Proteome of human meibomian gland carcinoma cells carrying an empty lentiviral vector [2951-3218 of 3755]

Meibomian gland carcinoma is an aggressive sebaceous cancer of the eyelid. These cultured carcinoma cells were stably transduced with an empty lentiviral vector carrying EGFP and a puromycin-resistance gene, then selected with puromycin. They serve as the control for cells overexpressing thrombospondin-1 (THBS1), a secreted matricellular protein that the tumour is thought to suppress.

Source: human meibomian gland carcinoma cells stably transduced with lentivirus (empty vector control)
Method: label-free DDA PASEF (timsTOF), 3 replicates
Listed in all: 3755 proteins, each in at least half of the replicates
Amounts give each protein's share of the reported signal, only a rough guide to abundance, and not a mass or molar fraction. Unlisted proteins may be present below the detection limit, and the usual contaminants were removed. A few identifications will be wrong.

| Gene | Accession | Protein name | Amount (ppm) |
| --- | --- | --- | --- |
| NDUFA11 | Q86Y39 | NADH dehydrogenase [ubiquinone] 1 alpha subcomplex subunit 11 | 14 |
| STK3 | Q13188 | Serine/threonine-protein kinase 3 | 14 |
| IRF2BP2 | Q7Z5L9 | Interferon regulatory factor 2-binding protein 2 | 14 |
| CORO2B | Q9UQ03 | Coronin-2B | 14 |
| DPY30 | Q9C005 | Protein dpy-30 homolog | 14 |
| TOR1B | O14657 | Torsin-1B | 14 |
| LLGL1 | Q15334 | Lethal(2) giant larvae protein homolog 1 | 14 |
| ANK1 | P16157 | Ankyrin-1 | 14 |
| CDKN2A | P42771 | Cyclin-dependent kinase inhibitor 2A | 14 |
| TRIM22 | Q8IYM9 | E3 ubiquitin-protein ligase TRIM22 | 14 |
| ATP6AP1 | Q15904 | V-type proton ATPase subunit S1 | 14 |
| PPL | O60437 | Periplakin | 14 |
| TRIM38 | O00635 | E3 ubiquitin-protein ligase TRIM38 | 14 |
| HACL1 | Q9UJ83 | 2-hydroxyacyl-CoA lyase 1 | 14 |
| EIF2AK4 | Q9P2K8 | eIF-2-alpha kinase GCN2 | 14 |
| COMMD8 | Q9NX08 | COMM domain-containing protein 8 | 14 |
| MBD2 | Q9UBB5 | Methyl-CpG-binding domain protein 2 | 14 |
| LPCAT2 | Q7L5N7 | Lysophosphatidylcholine acyltransferase 2 | 14 |
| MIA2 | Q96PC5 | Melanoma inhibitory activity protein 2 | 14 |
| MCCC2 | Q9HCC0 | Methylcrotonoyl-CoA carboxylase beta chain, mitochondrial | 14 |
| DCAKD | Q8WVC6 | Dephospho-CoA kinase domain-containing protein | 14 |
| SERPINB8 | P50452 | Serpin B8 | 14 |
| MRPS18A | Q9NVS2 | Large ribosomal subunit protein mL66 | 14 |
| RALGPS2 | Q86X27 | Ras-specific guanine nucleotide-releasing factor RalGPS2 | 14 |
| ANKHD1 | Q8IWZ3 | Ankyrin repeat and KH domain-containing protein 1 | 14 |
| ARHGEF17 | Q96PE2 | Rho guanine nucleotide exchange factor 17 | 14 |
| LAMTOR2 | Q9Y2Q5 | Ragulator complex protein LAMTOR2 | 13 |
| ZNF598 | Q86UK7 | E3 ubiquitin-protein ligase ZNF598 | 13 |
| YIPF3 | Q9GZM5 | Protein YIPF3 | 13 |
| PARP10 | Q53GL7 | Protein mono-ADP-ribosyltransferase PARP10 | 13 |
| MSH6 | P52701 | DNA mismatch repair protein Msh6 | 13 |
| PPIE | Q9UNP9 | Peptidyl-prolyl cis-trans isomerase E | 13 |
| GPD1L | Q8N335 | Glycerol-3-phosphate dehydrogenase 1-like protein | 13 |
| GABARAP | O95166 | Gamma-aminobutyric acid receptor-associated protein | 13 |
| ANKLE2 | Q86XL3 | Ankyrin repeat and LEM domain-containing protein 2 | 13 |
| RRM2B | Q7LG56 | Ribonucleoside-diphosphate reductase subunit M2 B | 13 |
| ILKAP | Q9H0C8 | Integrin-linked kinase-associated serine/threonine phosphatase 2C | 13 |
| PREB | Q9HCU5 | Guanine nucleotide-exchange factor SEC12 | 13 |
| QRICH1 | Q2TAL8 | Transcriptional regulator QRICH1 | 13 |
| HACD3 | Q9P035 | Very-long-chain (3R)-3-hydroxyacyl-CoA dehydratase 3 | 13 |
| DDX23 | Q9BUQ8 | Probable ATP-dependent RNA helicase DDX23 | 13 |
| PCID2 | Q5JVF3 | PCI domain-containing protein 2 | 13 |
| CDKN2AIPNL | Q96HQ2 | CDKN2AIP N-terminal-like protein | 13 |
| BAZ1B | Q9UIG0 | Tyrosine-protein kinase BAZ1B | 13 |
| BUD31 | P41223 | Protein BUD31 homolog | 13 |
| IPO13 | O94829 | Importin-13 | 13 |
| FYCO1 | Q9BQS8 | FYVE and coiled-coil domain-containing protein 1 | 13 |
| RPRD1B | Q9NQG5 | Regulation of nuclear pre-mRNA domain-containing protein 1B | 13 |
| ECI1 | P42126 | Enoyl-CoA delta isomerase 1, mitochondrial | 13 |
| CRELD2 | Q6UXH1 | Protein disulfide isomerase CRELD2 | 13 |
| MECR | Q9BV79 | Enoyl-[acyl-carrier-protein] reductase, mitochondrial | 13 |
| POLR1D | P0DPB6 | DNA-directed RNA polymerases I and III subunit RPAC2 | 13 |
| PAK1 | Q13153 | Serine/threonine-protein kinase PAK 1 | 13 |
| YY1 | P25490 | Transcriptional repressor protein YY1 | 13 |
| CLPX | O76031 | ATP-dependent clpX-like chaperone, mitochondrial | 13 |
| UTP15 | Q8TED0 | U3 small nucleolar RNA-associated protein 15 homolog | 13 |
| MARK2 | Q7KZI7 | Serine/threonine-protein kinase MARK2 | 13 |
| PLPBP | O94903 | Pyridoxal phosphate homeostasis protein | 13 |
| COMMD3 | Q9UBI1 | COMM domain-containing protein 3 | 13 |
| MRPL9 | Q9BYD2 | Large ribosomal subunit protein bL9m | 13 |
| CMTR1 | Q8N1G2 | Cap-specific mRNA (nucleoside-2'-O-)-methyltransferase 1 | 13 |
| UBE2G2 | P60604 | Ubiquitin-conjugating enzyme E2 G2 | 13 |
| JAGN1 | Q8N5M9 | Protein jagunal homolog 1 | 13 |
| DDX50 | Q9BQ39 | ATP-dependent RNA helicase DDX50 | 13 |
| MTCL1 | Q9Y4B5 | Microtubule cross-linking factor 1 | 13 |
| DCAF13 | Q9NV06 | DDB1- and CUL4-associated factor 13 | 13 |
| PPP4R3A | Q6IN85 | Serine/threonine-protein phosphatase 4 regulatory subunit 3A | 13 |
| TBC1D17 | Q9HA65 | TBC1 domain family member 17 | 13 |
| TNFAIP2 | Q03169 | Tumor necrosis factor alpha-induced protein 2 | 13 |
| CASP4 | P49662 | Caspase-4 | 13 |
| PROCR | Q9UNN8 | Endothelial protein C receptor | 13 |
| MRPL2 | Q5T653 | Large ribosomal subunit protein uL2m | 13 |
| MRPS11 | P82912 | Small ribosomal subunit protein uS11m | 13 |
| SMCHD1 | A6NHR9 | Structural maintenance of chromosomes flexible hinge domain-containing protein 1 | 13 |
| PLEKHA5 | Q9HAU0 | Pleckstrin homology domain-containing family A member 5 | 13 |
| TUBGCP3 | Q96CW5 | Gamma-tubulin complex component 3 | 13 |
| PPIL4 | Q8WUA2 | Peptidyl-prolyl cis-trans isomerase-like 4 | 13 |
| EXOC8 | Q8IYI6 | Exocyst complex component 8 | 13 |
| NHP2 | Q9NX24 | H/ACA ribonucleoprotein complex subunit 2 | 13 |
| LEMD3 | Q9Y2U8 | Inner nuclear membrane protein Man1 | 13 |
| DDX60L | Q5H9U9 | Probable ATP-dependent RNA helicase DDX60-like | 13 |
| MFF | Q9GZY8 | Mitochondrial fission factor | 13 |
| PPIH | O43447 | Peptidyl-prolyl cis-trans isomerase H | 13 |
| PGM2L1 | Q6PCE3 | Glucose 1,6-bisphosphate synthase | 13 |
| UBE2B | P63146 | Ubiquitin-conjugating enzyme E2 B | 13 |
| MARCHF5 | Q9NX47 | E3 ubiquitin-protein ligase MARCHF5 | 13 |
| FABP3 | P05413 | Fatty acid-binding protein, heart | 13 |
| MRPS2 | Q9Y399 | Small ribosomal subunit protein uS2m | 13 |
| ERCC6 | Q03468 | DNA excision repair protein ERCC-6 | 13 |
| VRK1 | Q99986 | Serine/threonine-protein kinase VRK1 | 12 |
| GNG2 | P59768 | Guanine nucleotide-binding protein G(I)/G(S)/G(O) subunit gamma-2 | 12 |
| SMAP2 | Q8WU79 | Stromal membrane-associated protein 2 | 12 |
| MAP4K5 | Q9Y4K4 | Mitogen-activated protein kinase kinase kinase kinase 5 | 12 |
| ECM1 | Q16610 | Extracellular matrix protein 1 | 12 |
| NKRF | O15226 | NF-kappa-B-repressing factor | 12 |
| BCCIP | Q9P287 | BRCA2 and CDKN1A-interacting protein | 12 |
| SH3GLB2 | Q9NR46 | Endophilin-B2 | 12 |
| RBM15B | Q8NDT2 | Putative RNA-binding protein 15B | 12 |
| ANLN | Q9NQW6 | Anillin | 12 |
| CASP8 | Q14790 | Caspase-8 | 12 |
| CDR2L | Q86X02 | Cerebellar degeneration-related protein 2-like | 12 |
| STK38 | Q15208 | Serine/threonine-protein kinase 38 | 12 |
| NT5C3A | Q9H0P0 | Cytosolic 5'-nucleotidase 3A | 12 |
| OTUD4 | Q01804 | OTU domain-containing protein 4 | 12 |
| PWP2 | Q15269 | Periodic tryptophan protein 2 homolog | 12 |
| OTULIN | Q96BN8 | Ubiquitin thioesterase otulin | 12 |
| UTP20 | O75691 | Small subunit processome component 20 homolog | 12 |
| CMPK2 | Q5EBM0 | UMP-CMP kinase 2, mitochondrial | 12 |
| TOMM22 | Q9NS69 | Mitochondrial import receptor subunit TOM22 homolog | 12 |
| BYSL | Q13895 | Bystin | 12 |
| LIMS2 | Q7Z4I7 | LIM and senescent cell antigen-like-containing domain protein 2 | 12 |
| ARFGEF1 | Q9Y6D6 | Brefeldin A-inhibited guanine nucleotide-exchange protein 1 | 12 |
| INPP1 | P49441 | Inositol polyphosphate 1-phosphatase | 12 |
| RNF40 | O75150 | E3 ubiquitin-protein ligase BRE1B | 12 |
| UBAP2 | Q5T6F2 | Ubiquitin-associated protein 2 | 12 |
| CAMSAP2 | Q08AD1 | Calmodulin-regulated spectrin-associated protein 2 | 12 |
| SMARCA2 | P51531 | SWI/SNF-related matrix-associated actin-dependent regulator of chromatin subfamily A member 2 | 12 |
| MTMR6 | Q9Y217 | Phosphatidylinositol-3,5-bisphosphate 3-phosphatase MTMR6 | 12 |
| THOC3 | Q96J01 | THO complex subunit 3 | 12 |
| C11orf98 | E9PRG8 | Uncharacterized protein C11orf98 | 12 |
| TCOF1 | Q13428 | Treacle protein | 12 |
| USP42 | Q9H9J4 | Ubiquitin carboxyl-terminal hydrolase 42 | 12 |
| MAPRE2 | Q15555 | Microtubule-associated protein RP/EB family member 2 | 12 |
| ARIH2 | O95376 | E3 ubiquitin-protein ligase ARIH2 | 12 |
| TRMT112 | Q9UI30 | Multifunctional methyltransferase subunit TRM112-like protein | 12 |
| RHOT1 | Q8IXI2 | Mitochondrial Rho GTPase 1 | 12 |
| F10 | P00742 | Coagulation factor X | 12 |
| AAMDC | Q9H7C9 | Mth938 domain-containing protein | 12 |
| TIA1 | P31483 | Cytotoxic granule associated RNA binding protein TIA1 | 12 |
| APIP | Q96GX9 | Methylthioribulose-1-phosphate dehydratase | 12 |
| GALNT1 | Q10472 | Polypeptide N-acetylgalactosaminyltransferase 1 | 12 |
| STEAP1 | Q9UHE8 | STEAP1 protein | 12 |
| QNG1 | Q5T6V5 | Queuosine 5'-phosphate N-glycosylase/hydrolase | 12 |
| BIRC6 | Q9NR09 | Dual E2 ubiquitin-conjugating enzyme/E3 ubiquitin-protein ligase BIRC6 | 12 |
| ZNF622 | Q969S3 | Cytoplasmic 60S subunit biogenesis factor ZNF622 | 12 |
| NDUFA8 | P51970 | NADH dehydrogenase [ubiquinone] 1 alpha subcomplex subunit 8 | 12 |
| CNPY3 | Q9BT09 | Protein canopy homolog 3 | 12 |
| SLC27A1 | Q6PCB7 | Long-chain fatty acid transport protein 1 | 12 |
| MAD1L1 | Q9Y6D9 | Mitotic spindle assembly checkpoint protein MAD1 | 12 |
| KLHL22 | Q53GT1 | Kelch-like protein 22 | 12 |
| CSNK1D | P48730 | Casein kinase I isoform delta | 12 |
| TRADD | Q15628 | Tumor necrosis factor receptor type 1-associated DEATH domain protein | 12 |
| PSME4 | Q14997 | Proteasome activator complex subunit 4 | 12 |
| ALPK2 | Q86TB3 | Alpha-protein kinase 2 | 12 |
| LPIN1 | Q14693 | Phosphatidate phosphatase LPIN1 | 12 |
| ITCH | Q96J02 | E3 ubiquitin-protein ligase Itchy homolog | 12 |
| CDK2 | P24941 | Cyclin-dependent kinase 2 | 12 |
| RAB31 | Q13636 | Ras-related protein Rab-31 | 12 |
| NUP35 | Q8NFH5 | Nucleoporin NUP35 | 11 |
| FAM120C | Q9NX05 | Constitutive coactivator of PPAR-gamma-like protein 2 | 11 |
| ACOT2 | P49753 | Acyl-coenzyme A thioesterase 2, mitochondrial | 11 |
| DTD1 | Q8TEA8 | D-aminoacyl-tRNA deacylase 1 | 11 |
| DCBLD2 | Q96PD2 | Discoidin, CUB and LCCL domain-containing protein 2 | 11 |
| KIF3B | O15066 | Kinesin-like protein KIF3B | 11 |
| ATG7 | O95352 | Ubiquitin-like modifier-activating enzyme ATG7 | 11 |
| CLCN7 | P51798 | H(+)/Cl(-) exchange transporter 7 | 11 |
| DIP2C | Q9Y2E4 | Disco-interacting protein 2 homolog C | 11 |
| PLCG1 | P19174 | 1-phosphatidylinositol 4,5-bisphosphate phosphodiesterase gamma-1 | 11 |
| ANKRD28 | O15084 | Serine/threonine-protein phosphatase 6 regulatory ankyrin repeat subunit A | 11 |
| GTF2F2 | P13984 | General transcription factor IIF subunit 2 | 11 |
| NDUFB5 | O43674 | NADH dehydrogenase [ubiquinone] 1 beta subcomplex subunit 5, mitochondrial | 11 |
| TBCEL | Q5QJ74 | Tubulin-specific chaperone cofactor E-like protein | 11 |
| MSH2 | P43246 | DNA mismatch repair protein Msh2 | 11 |
| NRBF2 | Q96F24 | Nuclear receptor-binding factor 2 | 11 |
| SGCE | O43556 | Epsilon-sarcoglycan | 11 |
| PLPP1 | O14494 | Phospholipid phosphatase 1 | 11 |
| TMEM237 | Q96Q45 | Transmembrane protein 237 | 11 |
| MRPL3 | P09001 | Large ribosomal subunit protein uL3m | 11 |
| MRPL4 | Q9BYD3 | Large ribosomal subunit protein uL4m | 11 |
| MRPL55 | Q7Z7F7 | Large ribosomal subunit protein mL55 | 11 |
| OSBPL9 | Q96SU4 | Oxysterol-binding protein-related protein 9 | 11 |
| ENDOG | Q14249 | Endonuclease G, mitochondrial | 11 |
| TMBIM1 | Q969X1 | Protein lifeguard 3 | 11 |
| QTRT2 | Q9H974 | Queuine tRNA-ribosyltransferase accessory subunit 2 | 11 |
| GMDS | O60547 | GDP-mannose 4,6 dehydratase | 11 |
| PIK3C2A | O00443 | Phosphatidylinositol 4-phosphate 3-kinase C2 domain-containing subunit alpha | 11 |
| WDR3 | Q9UNX4 | WD repeat-containing protein 3 | 11 |
| BRI3BP | Q8WY22 | BRI3-binding protein | 11 |
| PRPF38A | Q8NAV1 | Pre-mRNA-splicing factor 38A | 11 |
| GEMIN4 | P57678 | Gem-associated protein 4 | 11 |
| ZC3H18 | Q86VM9 | Zinc finger CCCH domain-containing protein 18 | 11 |
| OCIAD2 | Q56VL3 | OCIA domain-containing protein 2 | 11 |
| ATG101 | Q9BSB4 | Autophagy-related protein 101 | 11 |
| COG1 | Q8WTW3 | Conserved oligomeric Golgi complex subunit 1 | 11 |
| FAM120B | Q96EK7 | Constitutive coactivator of peroxisome proliferator-activated receptor gamma | 11 |
| NOP14 | P78316 | Nucleolar protein 14 | 11 |
| MPDZ | O75970 | Multiple PDZ domain protein | 11 |
| ACTN2 | P35609 | Alpha-actinin-2 | 11 |
| RLIG1 | Q8N999 | RNA ligase 1 | 11 |
| H1-10 | Q92522 | Histone H1.10 | 11 |
| LAS1L | Q9Y4W2 | Ribosomal biogenesis protein LAS1L | 11 |
| GLA | P06280 | Alpha-galactosidase A | 11 |
| RBM28 | Q9NW13 | RNA-binding protein 28 | 11 |
| CLEC11A | Q9Y240 | C-type lectin domain family 11 member A | 11 |
| DVL2 | O14641 | Segment polarity protein dishevelled homolog DVL-2 | 11 |
| PLRG1 | O43660 | Pleiotropic regulator 1 | 11 |
| ZNFX1 | Q9P2E3 | NFX1-type zinc finger-containing protein 1 | 11 |
| CLASP2 | O75122 | CLIP-associating protein 2 | 11 |
| XRCC1 | P18887 | DNA repair protein XRCC1 | 11 |
| EXOC5 | O00471 | Exocyst complex component 5 | 11 |
| MRPL1 | Q9BYD6 | Large ribosomal subunit protein uL1m | 11 |
| RAB2B | Q8WUD1 | Ras-related protein Rab-2B | 11 |
| GNL2 | Q13823 | Nucleolar GTP-binding protein 2 | 11 |
| USP4 | Q13107 | Ubiquitin carboxyl-terminal hydrolase 4 | 11 |
| SP110 | Q9HB58 | Sp110 nuclear body protein | 11 |
| CIAPIN1 | Q6FI81 | Anamorsin | 11 |
| NTM | Q9P121 | Neurotrimin | 11 |
| PPIP5K2 | O43314 | Inositol hexakisphosphate and diphosphoinositol-pentakisphosphate kinase 2 | 11 |
| PKN1 | Q16512 | Serine/threonine-protein kinase N1 | 11 |
| PORCN | Q9H237 | Protein-serine O-palmitoleoyltransferase porcupine | 11 |
| MAP2K4 | P45985 | Dual specificity mitogen-activated protein kinase kinase 4 | 11 |
| MRPS14 | O60783 | Small ribosomal subunit protein uS14m | 11 |
| INTS3 | Q68E01 | Integrator complex subunit 3 | 11 |
| TRAPPC5 | Q8IUR0 | Trafficking protein particle complex subunit 5 | 11 |
| PIK3C3 | Q8NEB9 | Phosphatidylinositol 3-kinase catalytic subunit type 3 | 11 |
| BCS1L | Q9Y276 | Mitochondrial chaperone BCS1 | 11 |
| KLC2 | Q9H0B6 | Kinesin light chain 2 | 11 |
| APRT | P07741 | Adenine phosphoribosyltransferase | 11 |
| ZNF330 | Q9Y3S2 | Zinc finger protein 330 | 11 |
| PRKAB2 | O43741 | 5'-AMP-activated protein kinase subunit beta-2 | 10 |
| MTMR12 | Q9C0I1 | Myotubularin-related protein 12 | 10 |
| RBPMS | Q93062 | RNA-binding protein with multiple splicing | 10 |
| DNPEP | Q9ULA0 | Aspartyl aminopeptidase | 10 |
| DHRS1 | Q96LJ7 | Dehydrogenase/reductase SDR family member 1 | 10 |
| MTMR1 | Q13613 | Phosphatidylinositol-3-phosphate phosphatase MTMR1 | 10 |
| PHIP | Q8WWQ0 | PH-interacting protein | 10 |
| BGN | P21810 | Biglycan | 10 |
| CDS2 | O95674 | Phosphatidate cytidylyltransferase 2 | 10 |
| SMG8 | Q8ND04 | Nonsense-mediated mRNA decay factor SMG8 | 10 |
| RIF1 | Q5UIP0 | Telomere-associated protein RIF1 | 10 |
| C9orf78 | Q9NZ63 | Splicing factor C9orf78 | 10 |
| RASA2 | Q15283 | Ras GTPase-activating protein 2 | 10 |
| CNTNAP1 | P78357 | Contactin-associated protein 1 | 10 |
| ZMAT2 | Q96NC0 | Zinc finger matrin-type protein 2 | 10 |
| HIP1 | O00291 | Huntingtin-interacting protein 1 | 10 |
| BRAT1 | Q6PJG6 | Integrator complex assembly factor BRAT1 | 10 |
| TGFBR2 | P37173 | TGF-beta receptor type-2 | 10 |
| NIF3L1 | Q9GZT8 | NIF3-like protein 1 | 10 |
| UBE2G1 | P62253 | Ubiquitin-conjugating enzyme E2 G1 | 10 |
| TP53RK | Q96S44 | EKC/KEOPS complex subunit TP53RK | 10 |
| DHX38 | Q92620 | Pre-mRNA-splicing factor ATP-dependent RNA helicase PRP16 | 10 |
| COG5 | Q9UP83 | Conserved oligomeric Golgi complex subunit 5 | 10 |
| NT5DC1 | Q5TFE4 | 5'-nucleotidase domain-containing protein 1 | 10 |
| TRAPPC12 | Q8WVT3 | Trafficking protein particle complex subunit 12 | 10 |
| DHRS4 | Q9BTZ2 | Dehydrogenase/reductase SDR family member 4 | 10 |
| GABARAPL1 | Q9H0R8 | Gamma-aminobutyric acid receptor-associated protein-like 1 | 10 |
| PAMR1 | Q6UXH9 | Inactive serine protease PAMR1 | 10 |
| EXOSC4 | Q9NPD3 | Exosome complex component RRP41 | 10 |
| NDUFC1 | O43677 | NADH dehydrogenase [ubiquinone] 1 subunit C1, mitochondrial | 10 |
| CCDC9 | Q9Y3X0 | Coiled-coil domain-containing protein 9 | 10 |
| ABHD12 | Q8N2K0 | Lysophosphatidylserine lipase ABHD12 | 10 |
| VWA8 | A3KMH1 | von Willebrand factor A domain-containing protein 8 | 10 |
| CAMK2G | Q13555 | Calcium/calmodulin-dependent protein kinase type II subunit gamma | 10 |
| PDPR | Q8NCN5 | Pyruvate dehydrogenase phosphatase regulatory subunit, mitochondrial | 10 |
| SMPD4 | Q9NXE4 | Sphingomyelin phosphodiesterase 4 | 10 |
| VPS41 | P49754 | Vacuolar protein sorting-associated protein 41 homolog | 10 |
| KIRREL1 | Q96J84 | Kin of IRRE-like protein 1 | 10 |
| NCAPH | Q15003 | Condensin complex subunit 2 | 10 |
| SELENOO | Q9BVL4 | Protein adenylyltransferase SelO, mitochondrial | 10 |
| ZC3H4 | Q9UPT8 | Zinc finger CCCH domain-containing protein 4 | 10 |
| METTL13 | Q8N6R0 | eEF1A lysine and N-terminal methyltransferase | 9.9 |
| EMC6 | Q9BV81 | ER membrane protein complex subunit 6 | 9.9 |
| SF3B4 | Q15427 | Splicing factor 3B subunit 4 | 9.9 |
| GATD1 | Q8NB37 | Glutamine amidotransferase-like class 1 domain-containing protein 1 | 9.9 |
| SUPV3L1 | Q8IYB8 | ATP-dependent RNA helicase SUPV3L1, mitochondrial | 9.9 |
| MIOS | Q9NXC5 | GATOR2 complex protein MIOS | 9.9 |
| MBOAT2 | Q6ZWT7 | Membrane-bound glycerophospholipid O-acyltransferase 2 | 9.9 |
| CHCHD6 | Q9BRQ6 | MICOS complex subunit MIC25 | 9.9 |